# Chaetomium thermophilum CTHT_0052280 – Ubiquitin-like modifier-activating enzyme ATG7 [G0SDM2]

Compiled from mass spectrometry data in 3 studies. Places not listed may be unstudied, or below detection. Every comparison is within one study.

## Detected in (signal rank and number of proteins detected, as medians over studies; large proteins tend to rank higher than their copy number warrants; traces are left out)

- mycelium — no. 630 of 3700 (1 study)
- cultured cells — no. 1700 of 5000 (1 study)

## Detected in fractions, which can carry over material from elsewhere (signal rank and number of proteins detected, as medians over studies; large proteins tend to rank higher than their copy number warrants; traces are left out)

- cultured cells, high-molecular-weight SEC fractions — no. 490 of 3000 (1 study)